Vitis vinifera VIT_01s0011g00560, Plasma membrane-associated cation-binding protein 1

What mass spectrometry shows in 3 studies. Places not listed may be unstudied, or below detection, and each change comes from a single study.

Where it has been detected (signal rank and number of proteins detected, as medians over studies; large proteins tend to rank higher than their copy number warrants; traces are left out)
- berry skin  no. 44 of 1000 (1 study)
- berry skin (Vitis vinifera with Vitis berlandieri with Vitis riparia)  no. 65 of 1000 (1 study)
- leaf petiole  no. 160 of 3900 (1 study)
- berry skin (Vitis vinifera with Vitis labrusca)  no. 120 of 820 (1 study)
- leaf petiole (Vitis vinifera with Grapevine red blotch virus)  no. 310 of 4000 (1 study)
- berry mesocarp  no. 260 of 1400 (1 study)
- leaf (Vitis vinifera with Grapevine red blotch virus)  no. 1200 of 2400 (1 study)
- young leaf  no. 1400 of 2400 (1 study)
- young leaf (Vitis vinifera with Grapevine red blotch virus)  no. 1500 of 2400 (1 study)
- leaf  no. 1900 of 2900 (1 study)

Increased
- veraison vs pre-veraison — berry mesocarp of Niagara Rosada grapevine — 2x (n=3)
- post-veraison vs pre-veraison — berry mesocarp of Niagara Rosada grapevine — 2.2x (n=3)

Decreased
- Grapevine red blotch virus infection vs non-infected — leaf petioles of field-grown Gamay grapevines — 1.7x (n=3)